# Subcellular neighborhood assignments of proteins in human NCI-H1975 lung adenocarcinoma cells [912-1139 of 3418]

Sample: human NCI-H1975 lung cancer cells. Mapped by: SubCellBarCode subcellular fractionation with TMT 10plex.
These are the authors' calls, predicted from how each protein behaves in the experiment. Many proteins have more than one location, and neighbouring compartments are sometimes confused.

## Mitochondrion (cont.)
gene,protein,note
SLC25A42,Mitochondrial coenzyme A transporter SLC25A42,
SLC25A43,Solute carrier family 25 member 43,
SLC25A44,Solute carrier family 25 member 44,
SLC25A46,Mitochondrial outer membrane protein SLC25A46,
SLC25A5,ADP/ATP translocase 2,
SLC25A6,ADP/ATP translocase 3,
SLC30A9,"Proton-coupled zinc antiporter SLC30A9, mitochondrial",
SLC35A4,Probable UDP-sugar transporter protein SLC35A4,annotated in UniProt as Golgi
SLC9A3R2,SLC9A3R2 protein,
SMDT1,"Essential MCU regulator, mitochondrial",
SMIM12,Small integral membrane protein 12,annotated in UniProt as membrane
SMIM20,Small integral membrane protein 20,
SMIM26,Small integral membrane protein 26,
SMIM8,Small integral membrane protein 8,annotated in UniProt as membrane
SNED1,"Sushi, nidogen and EGF-like domain-containing protein 1",annotated in UniProt as secreted and extracellular space
SNTB2,Beta-2-syntrophin,annotated in UniProt as membrane and cytoplasmic vesicle
SOD2,"Superoxide dismutase [Mn], mitochondrial",
SPATA20,Spermatogenesis-associated protein 20,annotated in UniProt as secreted
SPG7,Mitochondrial inner membrane m-AAA protease component paraplegin,
SPRYD4,SPRY domain-containing protein 4,
SQOR,"Sulfide:quinone oxidoreductase, mitochondrial",
SSBP1,"Single-stranded DNA-binding protein, mitochondrial",
STOML2,"Stomatin-like protein 2, mitochondrial",
SUCLA2,"Succinate--CoA ligase [ADP-forming] subunit beta, mitochondrial",
SUCLG1,"Succinate--CoA ligase [ADP/GDP-forming] subunit alpha, mitochondrial",
SUCLG2,"Succinate--CoA ligase [GDP-forming] subunit beta, mitochondrial",
SUPV3L1,"ATP-dependent RNA helicase SUPV3L1, mitochondrial",
SURF1,Surfeit locus protein 1,
SYBU,Syntabulin,annotated in UniProt as cytoplasm and cytoskeleton
TAMM41,"Phosphatidate cytidylyltransferase, mitochondrial",
TARS2,"Threonine--tRNA ligase, mitochondrial",
TAZ,Tafazzin family protein,
TBRG4,FAST kinase domain-containing protein 4,
TCAIM,"T-cell activation inhibitor, mitochondrial",
TCTN1,Tectonic-1,annotated in UniProt as cytoplasm and cytoskeleton
TDRKH,Tudor and KH domain-containing protein,
TFB2M,"Dimethyladenosine transferase 2, mitochondrial",
THEM4,Acyl-coenzyme A thioesterase THEM4,
TIMM10,Mitochondrial import inner membrane translocase subunit Tim10,
TIMM13,Mitochondrial import inner membrane translocase subunit Tim13,
TIMM17A,Mitochondrial import inner membrane translocase subunit Tim17-A,
TIMM17B,Mitochondrial import inner membrane translocase subunit Tim17-B,
TIMM21,Mitochondrial import inner membrane translocase subunit Tim21,
TIMM22,Mitochondrial import inner membrane translocase subunit Tim22,
TIMM29,Mitochondrial import inner membrane translocase subunit Tim29,
TIMM44,Mitochondrial import inner membrane translocase subunit TIM44,
TIMM50,Mitochondrial import inner membrane translocase subunit TIM50,
TIMMDC1,"Complex I assembly factor TIMMDC1, mitochondrial",
TMEM11,"Transmembrane protein 11, mitochondrial",
TMEM126A,Transmembrane protein 126A,
TMEM126B,"Complex I assembly factor TMEM126B, mitochondrial",
TMEM143,Transmembrane protein 143,annotated in UniProt as membrane
TMEM160,Transmembrane protein 160,
TMEM186,Transmembrane protein 186,
TMEM65,Transmembrane protein 65,
TMEM69,Transmembrane protein 69,annotated in UniProt as membrane
TMEM70,"Transmembrane protein 70, mitochondrial",
TNC,Tenascin,annotated in UniProt as secreted and extracellular space
TOMM20,Mitochondrial import receptor subunit TOM20 homolog,
TOMM22,Mitochondrial import receptor subunit TOM22 homolog,
TOMM40,Mitochondrial import receptor subunit TOM40 homolog,
TOMM5,Mitochondrial import receptor subunit TOM5 homolog,
TOMM7,Mitochondrial import receptor subunit TOM7 homolog,
TOMM70,Mitochondrial import receptor subunit TOM70,
TPRN,Taperin,annotated in UniProt as cell projection and stereocilium
TRABD,TraB domain-containing protein,
TRAK1,Trafficking kinesin-binding protein 1,
TRAP1,"Heat shock protein 75 kDa, mitochondrial",
TRMT10C,tRNA methyltransferase 10 homolog C,
TRMT61B,"tRNA (adenine(58)-N(1))-methyltransferase, mitochondrial",
TSFM,"Elongation factor Ts, mitochondrial",
TSPO,Translocator protein,
TUFM,"Elongation factor Tu, mitochondrial",
TXNIP,Thioredoxin-interacting protein,annotated in UniProt as cytoplasm and nucleus
TXNRD2,"Thioredoxin reductase 2, mitochondrial",
UQCC1,Ubiquinol-cytochrome c reductase complex assembly factor 1,
UQCC2,Ubiquinol-cytochrome c reductase complex assembly factor 2,
UQCC3,Ubiquinol-cytochrome-c reductase complex assembly factor 3,
UQCR10,Cytochrome b-c1 complex subunit 9,
UQCRB,Cytochrome b-c1 complex subunit 7,
UQCRC1,"Cytochrome b-c1 complex subunit 1, mitochondrial",
UQCRC2,"Cytochrome b-c1 complex subunit 2, mitochondrial",
UQCRFS1,"Cytochrome b-c1 complex subunit Rieske, mitochondrial",
UQCRH,"Cytochrome b-c1 complex subunit 6, mitochondrial",
UQCRQ,Cytochrome b-c1 complex subunit 8,
USP30,Ubiquitin carboxyl-terminal hydrolase 30,
UTRN,Utrophin,annotated in UniProt as postsynaptic cell membrane and cytoplasm
VDAC1,Non-selective voltage-gated ion channel VDAC1,
VDAC2,Non-selective voltage-gated ion channel VDAC2,
VDAC3,Non-selective voltage-gated ion channel VDAC3,
VRK3,Serine/threonine-protein kinase VRK3,annotated in UniProt as nucleus and cytoplasm
VTN,Vitronectin,annotated in UniProt as secreted and extracellular space
WARS2,"Tryptophan--tRNA ligase, mitochondrial",
WFIKKN1,"WAP, Kazal, immunoglobulin, Kunitz and NTR domain-containing protein 1",annotated in UniProt as secreted
XPNPEP3,Xaa-Pro aminopeptidase 3,
YARS2,"Tyrosine--tRNA ligase, mitochondrial",
YBEY,Endoribonuclease YbeY,annotated in UniProt as nucleus
YME1L1,ATP-dependent zinc metalloprotease YME1L1,
ZADH2,15-oxoprostaglandin 13-reductase,

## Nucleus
gene,protein,note
AASDH,Beta-alanine-activating enzyme,
AATF,Protein AATF,
ABCF2,ATP-binding cassette sub-family F member 2,
ABLIM2,Actin-binding LIM protein 2,annotated in UniProt as cytoplasm
ABRAXAS1,BRCA1-A complex subunit Abraxas 1,
ABT1,Activator of basal transcription 1,
ACP6,Lysophosphatidic acid phosphatase type 6,annotated in UniProt as mitochondrion
ACSM3,"Acyl-coenzyme A synthetase ACSM3, mitochondrial",annotated in UniProt as mitochondrion
ACTR6,Actin-related protein 6,
ACTR8,Actin-related protein 8,
ADAP1,Arf-GAP with dual PH domain-containing protein 1,
ADAR,Double-stranded RNA-specific adenosine deaminase,
ADAT1,tRNA-specific adenosine deaminase 1,
ADCY4,Adenylate cyclase type 4,annotated in UniProt as cell membrane and cytoplasm
ADNP2,Activity-dependent neuroprotector homeobox protein 2,
AEBP1,Adipocyte enhancer-binding protein 1,
AEBP2,Zinc finger protein AEBP2,
AFAP1,Actin filament-associated protein 1,annotated in UniProt as cytoplasm and cytoskeleton
AFF1,AF4/FMR2 family member 1,
AFF4,AF4/FMR2 family member 4,
AGAP1,"Arf-GAP with GTPase, ANK repeat and PH domain-containing protein 1",annotated in UniProt as cytoplasm
AGGF1,Angiogenic factor with G patch and FHA domains 1,annotated in UniProt as cytoplasm and secreted
AGO2,Protein argonaute-2,
AGO3,Protein argonaute-3,annotated in UniProt as cytoplasm and p-body
AGR2,Anterior gradient protein 2 homolog,annotated in UniProt as secreted and endoplasmic reticulum
AGT,Angiotensinogen,annotated in UniProt as secreted
AHCTF1,Protein ELYS,
AHDC1,Transcription factor Gibbin,
AHNAK,Neuroblast differentiation-associated protein AHNAK,
AHNAK2,Protein AHNAK2,
AK2,"Adenylate kinase 2, mitochondrial",annotated in UniProt as mitochondrion
AKAP17A,A-kinase anchor protein 17A,
AKAP7,A-kinase anchor protein 7 isoforms alpha and beta,annotated in UniProt as lateral cell membrane and apical cell membrane
AKAP8,A-kinase anchor protein 8,
AKAP8L,A-kinase anchor protein 8-like,
AKR1D1,Aldo-keto reductase family 1 member D1,annotated in UniProt as cytoplasm
ALKBH2,DNA oxidative demethylase ALKBH2,
ALKBH5,RNA demethylase ALKBH5,
ALYREF,THO complex subunit 4,
AMBRA1,Activating molecule in BECN1-regulated autophagy protein 1,
AMMECR1L,AMMECR1-like protein,
ANAPC13,Anaphase-promoting complex subunit 13,
ANAPC16,Anaphase-promoting complex subunit 16,
ANAPC7,Anaphase-promoting complex subunit 7,
ANG,Angiogenin,
ANGEL2,Protein angel homolog 2,
ANK3,Ankyrin-3,annotated in UniProt as cytoplasm and cytoskeleton
ANKRD11,Ankyrin repeat domain-containing protein 11,
ANKRD12,Ankyrin repeat domain-containing protein 12,
ANLN,Anillin,
ANO1,Anoctamin-1,annotated in UniProt as apical cell membrane and presynapse
ANOS1,Anosmin-1,annotated in UniProt as cell membrane and secreted
ANP32B,Acidic leucine-rich nuclear phosphoprotein 32 family member B,
ANP32D,Acidic leucine-rich nuclear phosphoprotein 32 family member D,
ANP32E,Acidic leucine-rich nuclear phosphoprotein 32 family member E,
ANXA2,Annexin A2,annotated in UniProt as secreted and extracellular space
APC,Adenomatous polyposis coli protein,annotated in UniProt as cell junction and adherens junction
APEX1,DNA repair nuclease/redox regulator APEX1,
API5,Apoptosis inhibitor 5,
APOBEC3B,DNA dC->dU-editing enzyme APOBEC-3B,
APOBEC3C,DNA dC->dU-editing enzyme APOBEC-3C,
APOBEC3F,DNA dC->dU-editing enzyme APOBEC-3F,annotated in UniProt as cytoplasm and p-body
AQR,RNA helicase aquarius,
ARC,Activity-regulated cytoskeleton-associated protein,annotated in UniProt as extracellular vesicle membrane and postsynaptic cell membrane
ARGLU1,Arginine and glutamate-rich protein 1,
ARHGAP21,Rho GTPase-activating protein 21,annotated in UniProt as Golgi and cell junction
ARHGAP26,Rho GTPase-activating protein 26,annotated in UniProt as endosome membrane and cytoplasm
ARHGAP42,Rho GTPase-activating protein 42,
ARID1B,AT-rich interactive domain-containing protein 1B,
ARID2,AT-rich interactive domain-containing protein 2,
ARID3A,AT-rich interactive domain-containing protein 3A,
ARID3B,AT-rich interactive domain-containing protein 3B,
ARID4A,AT-rich interactive domain-containing protein 4A,
ARID4B,AT-rich interactive domain-containing protein 4B,
ARID5B,AT-rich interactive domain-containing protein 5B,
ARL6IP4,ADP-ribosylation factor-like protein 6-interacting protein 4,
ARL6IP6,ADP-ribosylation factor-like protein 6-interacting protein 6,
ARNT,Aryl hydrocarbon receptor nuclear translocator,
ARSK,Arylsulfatase K,annotated in UniProt as secreted and lysosome
ASB7,Ankyrin repeat and SOCS box protein 7,
ASF1A,Histone chaperone ASF1A,
ASH2L,Set1/Ash2 histone methyltransferase complex subunit ASH2,
ASXL2,Putative Polycomb group protein ASXL2,
ATAD2,ATPase family AAA domain-containing protein 2,
ATAD2B,ATPase family AAA domain-containing protein 2B,
ATAD5,ATPase family AAA domain-containing protein 5,
ATF1,Cyclic AMP-dependent transcription factor ATF-1,
ATF2,Cyclic AMP-dependent transcription factor ATF-2,
ATF3,Cyclic AMP-dependent transcription factor ATF-3,
ATF4,Cyclic AMP-dependent transcription factor ATF-4,
ATF7IP2,Activating transcription factor 7-interacting protein 2,
ATG16L2,Protein Atg16l2,annotated in UniProt as cytoplasm and cytosol
ATM,Serine-protein kinase ATM,
ATMIN,ATM interactor,
ATN1,Atrophin-1,
ATR,Serine/threonine-protein kinase ATR,
ATRX,Transcriptional regulator ATRX,
ATXN1,Ataxin-1,
ATXN2,Ataxin-2,annotated in UniProt as cytoplasm
ATXN2L,Ataxin-2-like protein,
ATXN7,Ataxin-7,
ATXN7L2,Ataxin-7-like protein 2,
ATXN7L3,Ataxin-7-like protein 3,
B3GLCT,"Beta-1,3-glucosyltransferase",annotated in UniProt as endoplasmic reticulum
BAHD1,Bromo adjacent homology domain-containing 1 protein,
BAP1,Ubiquitin carboxyl-terminal hydrolase BAP1,
BARD1,BRCA1-associated RING domain protein 1,
BATF3,Basic leucine zipper transcriptional factor ATF-like 3,
BAZ1A,Bromodomain adjacent to zinc finger domain protein 1A,
BAZ1B,Tyrosine-protein kinase BAZ1B,
BAZ2A,Bromodomain adjacent to zinc finger domain protein 2A,
BBX,HMG box transcription factor BBX,
BCAS2,Pre-mRNA-splicing factor SPF27,
BCCIP,BRCA2 and CDKN1A-interacting protein,
BCKDHB,"2-oxoisovalerate dehydrogenase subunit beta, mitochondrial",annotated in UniProt as mitochondrion
BCL7B,B-cell CLL/lymphoma 7 protein family member B,
BCL9,B-cell CLL/lymphoma 9 protein,
BCL9L,B-cell CLL/lymphoma 9-like protein,
BCLAF3,BCLAF1 and THRAP3 family member 3,annotated in UniProt as mitochondrion
BCOR,BCL-6 corepressor,
BDP1,Transcription factor TFIIIB component B'' homolog,
BEND5,BEN domain-containing protein 5,
BGN,Biglycan,annotated in UniProt as secreted and extracellular space
BHLHE40,Class E basic helix-loop-helix protein 40,
BICRA,BRD4-interacting chromatin-remodeling complex-associated protein,
BICRAL,BRD4-interacting chromatin-remodeling complex-associated protein-like,
BLM,RecQ-like DNA helicase BLM,
BMS1,Ribosome biogenesis protein BMS1 homolog,
BNC2,Zinc finger protein basonuclin-2,